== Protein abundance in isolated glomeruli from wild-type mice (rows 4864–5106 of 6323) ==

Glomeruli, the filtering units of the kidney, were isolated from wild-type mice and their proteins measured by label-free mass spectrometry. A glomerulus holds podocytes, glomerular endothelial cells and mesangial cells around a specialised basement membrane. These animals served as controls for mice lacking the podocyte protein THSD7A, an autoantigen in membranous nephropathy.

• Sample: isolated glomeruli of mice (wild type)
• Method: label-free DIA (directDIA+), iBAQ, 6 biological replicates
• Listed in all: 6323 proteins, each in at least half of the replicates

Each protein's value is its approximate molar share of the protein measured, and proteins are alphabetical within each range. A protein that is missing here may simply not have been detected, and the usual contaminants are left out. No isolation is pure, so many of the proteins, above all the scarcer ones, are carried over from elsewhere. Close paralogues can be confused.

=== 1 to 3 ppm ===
• Abca7 ATP-binding cassette sub-family A member 7	annotated in: cell membrane and Golgi
• Abraxas1 BRCA1-A complex subunit Abraxas 1	annotated in: nucleus
• Acsl5 Long-chain-fatty-acid--CoA ligase 5	annotated in: mitochondrion and endoplasmic reticulum
• Acvrl1 Activin receptor type-1-like	annotated in: cell membrane
• Adam17 Disintegrin and metalloproteinase domain-containing protein 17	annotated in: cell membrane and secreted
• Afg3l1 Mitochondrial inner membrane m-AAA protease component AFG3L1	annotated in: mitochondrion
• Agl Glycogen debranching enzyme
• Aifm2 Ferroptosis suppressor protein 1	annotated in: lipid droplet and cell membrane
• Akap9 A-kinase anchor protein 9	annotated in: Golgi and cytoplasm
• Ambra1 Activating molecule in BECN1-regulated autophagy protein 1	annotated in: endoplasmic reticulum and cytoplasm
• Ampd3 AMP deaminase 3
• Ankib1 Ankyrin repeat and IBR domain-containing protein 1
• Ap3m1 AP-3 complex subunit mu-1	annotated in: Golgi and cytoplasmic vesicle membrane
• Apba1 Amyloid-beta A4 precursor protein-binding family A member 1	annotated in: cytoplasm and perinuclear region
• Arhgap12 Rho GTPase-activating protein 12
• Arhgap21 Rho GTPase-activating protein 21	annotated in: Golgi and cell junction
• Arhgef3 Rho guanine nucleotide exchange factor 3	annotated in: cytoplasm
• Arid2 AT-rich interactive domain-containing protein 2	annotated in: nucleus
• Arrdc1 Arrestin domain-containing protein 1	annotated in: cell membrane
• Atl3 Atlastin-3	annotated in: endoplasmic reticulum
• Atp11a Phospholipid-transporting ATPase IH	annotated in: cell membrane and early endosome
• Atp13a3 Polyamine-transporting ATPase 13A3	annotated in: recycling endosome membrane and early endosome membrane
• Bcor BCL-6 corepressor	annotated in: nucleus
• Bcr Breakpoint cluster region protein	annotated in: postsynaptic density and cell projection
• Becn1 Beclin-1	annotated in: cytoplasm and Golgi
• Bicral BRD4-interacting chromatin-remodeling complex-associated protein-like
• Bin2 Bridging integrator 2	annotated in: cytoplasm and cell projection
• Birc2 Baculoviral IAP repeat-containing protein 2	annotated in: cytoplasm and nucleus
• Btaf1 B-TFIID TATA-box binding protein associated factor 1
• Calml4 Calmodulin-like protein 4	annotated in: cell projection and microvillus
• Camk1 Calcium/calmodulin-dependent protein kinase type 1	annotated in: cytoplasm and nucleus
• Camkk1 Calcium/calmodulin-dependent protein kinase kinase 1	annotated in: cytoplasm and nucleus
• Cbx4 E3 SUMO-protein ligase CBX4	annotated in: nucleus
• Ccdc8 Coiled-coil domain-containing protein 8 homolog	annotated in: cytoplasm and cytoskeleton
• Cdk2 Cyclin-dependent kinase 2	annotated in: cytoplasm and cytoskeleton
• Cdk5rap2 CDK5 regulatory subunit-associated protein 2	annotated in: cytoplasm and cytoskeleton
• Cdk6 Cyclin-dependent kinase 6	annotated in: cytoplasm and nucleus
• Celsr2 Cadherin EGF LAG seven-pass G-type receptor 2	annotated in: cell membrane
• Ces1d Carboxylesterase 1D	annotated in: endoplasmic reticulum and cytoplasm
• Cfhr2 Complement factor H-related 2
• Col12a1 Collagen alpha-1(XII) chain	annotated in: secreted and extracellular space
• Cpne4 Copine-4
• Crebbp Histone lysine acetyltransferase CREBBP	annotated in: cytoplasm and nucleus
• Csnk1g2 Casein kinase I isoform gamma-2	annotated in: cytoplasm and cell cortex
• Cstf3 Cleavage stimulation factor subunit 3	annotated in: nucleus
• Ctc1 CST complex subunit CTC1	annotated in: nucleus and chromosome
• Ctu1 Cytoplasmic tRNA 2-thiolation protein 1	annotated in: cytoplasm
• Cul4b Cullin-4B	annotated in: cytoplasm and nucleus
• Cul5 Cullin-5	annotated in: nucleus
• Dars2 Aspartate--tRNA ligase, mitochondrial	annotated in: mitochondrion
• Dcdc2 Doublecortin domain-containing protein 2	annotated in: cell projection and cilium
• Dcun1d3 DCN1-like protein 3	annotated in: cell membrane and cytoplasm
• Ddhd2 Triacylglycerol hydrolase DDHD2	annotated in: cytoplasm and cytosol
• Ddx52 Probable ATP-dependent RNA helicase DDX52	annotated in: nucleus and nucleolus
• Dhx16 RNA helicase
• Dhx8 ATP-dependent RNA helicase DHX8	annotated in: nucleus
• Diaph2 Protein diaphanous homolog 2
• Dip2c Disco interacting protein 2 homolog C
• Dlg2 Disks large homolog 2	annotated in: cell membrane and postsynaptic density
• Dock8 Dedicator of cytokinesis protein 8	annotated in: cytoplasm and cell membrane
• Dst Dystonin	annotated in: cytoplasm and cytoskeleton
• Dvl3 Segment polarity protein dishevelled homolog DVL-3	annotated in: cytoplasm
• Eci3 Enoyl-CoA delta isomerase 3, peroxisomal	annotated in: peroxisome
• Egf Pro-epidermal growth factor	annotated in: membrane
• Eif1ad Probable RNA-binding protein EIF1AD	annotated in: nucleus
• Eif2b4 Translation initiation factor eIF2B subunit delta	annotated in: cytoplasm and cytosol
• Elk3 ETS domain-containing protein Elk-3	annotated in: nucleus
• Enpp3 Ectonucleotide pyrophosphatase/phosphodiesterase family member 3	annotated in: cell membrane and apical cell membrane
• Ep300 Histone acetyltransferase p300	annotated in: cytoplasm and nucleus
• Epb41l1 Band 4.1-like protein 1	annotated in: cytoplasm and cytoskeleton
• Evi5 Ecotropic viral integration site 5 protein	annotated in: nucleus and cytoplasm
• F2 Prothrombin
• F9 Coagulation factor IX	annotated in: secreted
• Fbxl8 F-box/LRR-repeat protein 8
• Fbxw8 F-box/WD repeat-containing protein 8	annotated in: cytoplasm and perinuclear region
• Fhip2a FHF complex subunit HOOK interacting protein 2A
• Flt4 Vascular endothelial growth factor receptor 3	annotated in: cell membrane and cytoplasm
• Foxo3 Forkhead box protein O3	annotated in: cytoplasm and cytosol
• Fut8 Alpha-(1,6)-fucosyltransferase	annotated in: Golgi
• Gabarapl2 Gamma-aminobutyric acid receptor-associated protein-like 2	annotated in: cytoplasmic vesicle and autophagosome
• Galns N-acetylgalactosamine-6-sulfatase	annotated in: lysosome
• Gdap2 Ganglioside-induced differentiation-associated protein 2
• Gpatch1 G patch domain-containing protein 1
• Gpsm1 G-protein-signaling modulator 1	annotated in: cytoplasm and cytosol
• Gpt Alanine aminotransferase 1	annotated in: cytoplasm
• Grk2 Beta-adrenergic receptor kinase 1	annotated in: cytoplasm and cell membrane
• Grk5 G protein-coupled receptor kinase 5	annotated in: cytoplasm and nucleus
• Hapln1 Hyaluronan and proteoglycan link protein 1	annotated in: secreted and extracellular space
• Hdac10 Polyamine deacetylase HDAC10	annotated in: cytoplasm and nucleus
• Hdac4 Histone deacetylase 4	annotated in: nucleus and cytoplasm
• Heatr1 HEAT repeat-containing protein 1
• Htatip2 Protein HTATIP2	annotated in: cytoplasm
• Irak4 Interleukin-1 receptor-associated kinase 4	annotated in: cytoplasm
• Itga2b Integrin alpha-IIb	annotated in: membrane
• Kat7 Histone acetyltransferase KAT7	annotated in: nucleus and chromosome
• Lats2 Serine/threonine-protein kinase LATS2	annotated in: cytoplasm and cytoskeleton
• Lin54 Protein lin-54 homolog	annotated in: nucleus
• Lin7a Protein lin-7 homolog A	annotated in: cell membrane and basolateral cell membrane
• Lman2 Vesicular integral-membrane protein VIP36	annotated in: Golgi
• Lnpk Endoplasmic reticulum junction formation protein lunapark	annotated in: endoplasmic reticulum
• Lrpap1 Alpha-2-macroglobulin receptor-associated protein	annotated in: rough endoplasmic reticulum lumen and endoplasmic reticulum
• Lrrc75a Leucine-rich repeat-containing protein 75A
• Lurap1 Leucine rich adaptor protein 1	annotated in: cytoplasm
• Maip1 m-AAA protease-interacting protein 1, mitochondrial	annotated in: mitochondrion
• Man2a2 Alpha-mannosidase 2x	annotated in: Golgi
• Man2c1 Alpha-mannosidase 2C1	annotated in: cytoplasm
• Map2k5 Dual specificity mitogen-activated protein kinase kinase 5	annotated in: cytoplasm
• Marcks Myristoylated alanine-rich C-kinase substrate	annotated in: cell membrane and cytoplasm
• Mark1 Serine/threonine-protein kinase MARK1	annotated in: cell membrane and cytoplasm
• Mcm6 DNA replication licensing factor MCM6	annotated in: nucleus and chromosome
• Med12 Mediator of RNA polymerase II transcription subunit 12	annotated in: nucleus
• Mgat5 Alpha-1,6-mannosylglycoprotein 6-beta-N-acetylglucosaminyltransferase A	annotated in: Golgi and perikaryon
• Mia2 Melanoma inhibitory activity protein 2	annotated in: endoplasmic reticulum
• Mib1 E3 ubiquitin-protein ligase MIB1	annotated in: cytoplasm and cytoskeleton
• Micu3 Calcium uptake protein 3, mitochondrial	annotated in: mitochondrion
• Miox Inositol oxygenase	annotated in: cytoplasm
• Morc2a ATPase MORC2A	annotated in: nucleus and cytoplasm
• Morc3 MORC family CW-type zinc finger protein 3	annotated in: nucleus and nucleoplasm
• Mpdz Multiple PDZ domain protein	annotated in: cell membrane and apical cell membrane
• Mrps2 Small ribosomal subunit protein uS2m	annotated in: mitochondrion
• Msl3 MSL complex subunit 3	annotated in: nucleus
• Mtx1 Metaxin-1	annotated in: mitochondrion
• Myo5b Unconventional myosin-Vb	annotated in: cytoplasm
• Nasp Nuclear autoantigenic sperm protein	annotated in: cytoplasm and nucleus
• Nbea Neurobeachin	annotated in: membrane and endomembrane system
• Nfatc4 Nuclear factor of activated T-cells, cytoplasmic 4	annotated in: cytoplasm and nucleus
• Nfkbib NF-kappa-B inhibitor beta	annotated in: cytoplasm and nucleus
• Nfkbie NF-kappa-B inhibitor epsilon	annotated in: cytoplasm
• Npepl1 Probable aminopeptidase NPEPL1
• Nrbf2 Nuclear receptor-binding factor 2	annotated in: nucleus and cytoplasm
• Nudt8 Mitochondrial coenzyme A diphosphatase NUDT8	annotated in: mitochondrion
• Nup85 Nuclear pore complex protein Nup85	annotated in: nucleus and nuclear pore complex
• Olfml2b Olfactomedin-like protein 2B	annotated in: secreted
• Oxsm 3-oxoacyl-[acyl-carrier-protein] synthase, mitochondrial	annotated in: mitochondrion
• Papln Papilin	annotated in: secreted
• Pcdhb14 Protocadherin beta-14	annotated in: cell membrane
• Pctp Phosphatidylcholine transfer protein	annotated in: cytoplasm
• Pear1 Platelet endothelial aggregation receptor 1	annotated in: cell membrane and cell projection
• Pelp1 Proline-, glutamic acid- and leucine-rich protein 1	annotated in: nucleus and nucleolus
• Phf3 PHD finger protein 3
• Piezo1 Piezo-type mechanosensitive ion channel component 1	annotated in: endoplasmic reticulum and cell membrane
• Pigk GPI-anchor transamidase	annotated in: endoplasmic reticulum
• Pja1 E3 ubiquitin-protein ligase Praja-1
• Pklr Pyruvate kinase PKLR
• Plcb4 1-phosphatidylinositol 4,5-bisphosphate phosphodiesterase
• Plcg2 1-phosphatidylinositol 4,5-bisphosphate phosphodiesterase gamma-2	annotated in: membrane raft
• Plekhh2 Pleckstrin homology domain-containing family H member 2	annotated in: cytoplasm and cytoskeleton
• Plod2 Procollagen-lysine,2-oxoglutarate 5-dioxygenase 2	annotated in: rough endoplasmic reticulum membrane
• Plxdc2 Plexin domain-containing protein 2	annotated in: membrane
• Pnpla8 Calcium-independent phospholipase A2-gamma	annotated in: endoplasmic reticulum and mitochondrion
• Ppp1r12b Protein phosphatase 1 regulatory subunit 12B	annotated in: cytoplasm and cytoskeleton
• Prdm2 PR domain containing 2, with ZNF domain
• Prkar1b cAMP-dependent protein kinase type I-beta regulatory subunit	annotated in: cell membrane
• Prkd1 Serine/threonine-protein kinase D1	annotated in: cytoplasm and cell membrane
• Psmg1 Proteasome assembly chaperone 1	annotated in: cytoplasm and endoplasmic reticulum
• Psmg4 Proteasome assembly chaperone 4
• Ptprs Receptor-type tyrosine-protein phosphatase S	annotated in: cell membrane and cell projection
• Purg Purine-rich element-binding protein gamma	annotated in: nucleus
• Pvr Poliovirus receptor
• Pwwp2a PWWP domain-containing protein 2A	annotated in: nucleus
• Rab3a Ras-related protein Rab-3A	annotated in: cytoplasm and cytosol
• Rab6b Ras-related protein Rab-6B	annotated in: Golgi and endoplasmic reticulum
• Rad23a UV excision repair protein RAD23 homolog A	annotated in: nucleus
• Rai1 Retinoic acid-induced protein 1	annotated in: cytoplasm and nucleus
• Rbbp6 E3 ubiquitin-protein ligase RBBP6	annotated in: nucleus and nucleolus
• Rbl2 Retinoblastoma-like protein 2	annotated in: nucleus
• Rbm45 RNA-binding protein 45	annotated in: cytoplasm and nucleus
• Rc3h1 Roquin-1	annotated in: cytoplasm and p-body
• Rdh11 Retinol dehydrogenase 11	annotated in: endoplasmic reticulum
• Rfx1 MHC class II regulatory factor RFX1	annotated in: nucleus
• Rgs12 Regulator of G-protein signaling 12	annotated in: nucleus and cytoplasm
• Rnf141 RING finger protein 141	annotated in: membrane
• Rpa1 Replication protein A 70 kDa DNA-binding subunit	annotated in: nucleus and pml body
• Rpusd2 Pseudouridylate synthase RPUSD2
• Rreb1 Ras-responsive element-binding protein 1	annotated in: nucleus
• Rusc2 AP-4 complex accessory subunit RUSC2	annotated in: cytoplasm and cytosol
• Sap30 Histone deacetylase complex subunit SAP30	annotated in: nucleus
• Scfd2 Sec1 family domain-containing protein 2
• Scyl1 N-terminal kinase-like protein	annotated in: cytoplasm and cytoskeleton
• Sec24a Protein transport protein Sec24A	annotated in: cytoplasmic vesicle and copii-coated vesicle membrane
• Sec63 Translocation protein SEC63 homolog	annotated in: endoplasmic reticulum
• Selenos Selenoprotein S	annotated in: endoplasmic reticulum and cytoplasm
• Sema4c Semaphorin-4C	annotated in: postsynaptic density membrane and cytoplasmic vesicle
• Septin6 Septin-6	annotated in: cytoplasm and cytoskeleton
• Sfxn5 Sideroflexin-5	annotated in: mitochondrion
• Sgpp1 Sphingosine-1-phosphate phosphatase 1	annotated in: endoplasmic reticulum and cell membrane
• Sh2b1 SH2B adapter protein 1	annotated in: cytoplasm and membrane
• Sh2b3 SH2B adapter protein 3
• Sh3d21 SH3 domain-containing protein 21
• Sik3 Serine/threonine-protein kinase SIK3	annotated in: cytoplasm
• Sirt6 NAD-dependent protein deacylase sirtuin-6	annotated in: nucleus and chromosome
• Slc12a6 Solute carrier family 12 member 6	annotated in: cell membrane and basolateral cell membrane
• Slc33a1 Acetyl-coenzyme A transporter 1	annotated in: endoplasmic reticulum
• Slc34a1 Sodium-dependent phosphate transport protein 2A	annotated in: apical cell membrane and cell membrane
• Smarcc1 SWI/SNF complex subunit SMARCC1	annotated in: nucleus and cytoplasm
• Smpd1 Sphingomyelin phosphodiesterase	annotated in: lysosome and lipid droplet
• Snx30 Sorting nexin-30	annotated in: early endosome membrane
• Sos2 Son of sevenless homolog 2
• Ssh1 Protein phosphatase Slingshot homolog 1	annotated in: cytoplasm and cytoskeleton
• Stxbp4 Syntaxin-binding protein 4	annotated in: cytoplasm
• Supt20h Transcription factor SPT20 homolog
• Sympk Symplekin	annotated in: cytoplasm and cytoskeleton
• Tap2 Antigen peptide transporter 2	annotated in: endoplasmic reticulum
• Tapt1 Transmembrane anterior posterior transformation protein 1	annotated in: cytoplasm and cytoskeleton
• Tax1bp1 Tax1-binding protein 1 homolog	annotated in: cytoplasm and mitochondrion
• Tbck TBC domain-containing protein kinase-like protein	annotated in: cytoplasm and cytoskeleton
• Tcaf2 TRPM8 channel-associated factor 2	annotated in: cell membrane
• Tdg G/T mismatch-specific thymine DNA glycosylase	annotated in: nucleus
• Thg1l Probable tRNA(His) guanylyltransferase	annotated in: cytoplasm and mitochondrion
• Tle1 Transducin-like enhancer protein 1	annotated in: nucleus and cytoplasm
• Tma16 Translation machinery-associated protein 16	annotated in: nucleus
• Tmed7 Transmembrane p24 trafficking protein 7
• Tmem201 Transmembrane protein 201	annotated in: nucleus
• Tmem67 Meckelin	annotated in: cell membrane and endoplasmic reticulum
• Tnrc6c Trinucleotide repeat-containing gene 6C protein
• Tor1b Torsin-1B	annotated in: endoplasmic reticulum and nucleus
• Trrap Transformation/transcription domain-associated protein	annotated in: nucleus
• Ttc38 Tetratricopeptide repeat protein 38
• Tubg1 Tubulin gamma-1 chain	annotated in: cytoplasm and cytoskeleton
• Tubgcp2 Gamma-tubulin complex component 2	annotated in: cytoplasm and cytoskeleton
• Twsg1 Twisted gastrulation protein homolog 1	annotated in: secreted
• Txnrd3 Thioredoxin reductase 3	annotated in: cytoplasm and nucleus
• Ube3c Ubiquitin-protein ligase E3C
• Ubl7 Ubiquitin-like protein 7
• Ubr5 E3 ubiquitin-protein ligase UBR5	annotated in: nucleus and cytoplasm
• Ufl1 E3 UFM1-protein ligase 1	annotated in: endoplasmic reticulum and cytoplasm
• Unk RING finger protein unkempt homolog	annotated in: cytoplasm
• Unkl Putative E3 ubiquitin-protein ligase UNKL	annotated in: cytoplasm and nucleus
• Vangl1 Vang-like protein 1	annotated in: cell membrane
• Vps18 Vacuolar protein sorting-associated protein 18 homolog	annotated in: late endosome membrane and lysosome
• Vwa1 von Willebrand factor A domain-containing protein 1	annotated in: secreted and extracellular space
• Wdcp WD repeat and coiled-coil-containing protein
• Wdr33 pre-mRNA 3' end processing protein WDR33	annotated in: nucleus
• Wdr81 WD repeat-containing protein 81	annotated in: early endosome membrane and late endosome membrane
• Xpo5 Exportin-5	annotated in: nucleus and cytoplasm
• Zbtb20 Zinc finger and BTB domain-containing protein 20	annotated in: nucleus
• Zc3h10 Zinc finger CCCH domain-containing protein 10	annotated in: nucleus
• Zgpat Zinc finger CCCH-type with G patch domain-containing protein	annotated in: nucleus
• Zhx3 Zinc fingers and homeoboxes protein 3	annotated in: nucleus
• Znf146 Zinc finger protein OZF	annotated in: nucleus
• Znf24 Zinc finger protein 24	annotated in: nucleus
• Znf638 Zinc finger protein 638	annotated in: nucleus
• Znf771 Zinc finger protein 771	annotated in: nucleus